== Danio rerio Malonyl CoA:ACP acyltransferase (mitochondrial) (mcat) ==

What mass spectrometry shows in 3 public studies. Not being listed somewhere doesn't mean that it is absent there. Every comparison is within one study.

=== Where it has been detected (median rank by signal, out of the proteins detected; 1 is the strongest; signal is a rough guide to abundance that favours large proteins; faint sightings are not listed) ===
• liver | rank 2200 of 5200 (1 study)
• ventricle | rank 2900 of 5000 (1 study)
• sperm | rank 2900 of 4700 (1 study)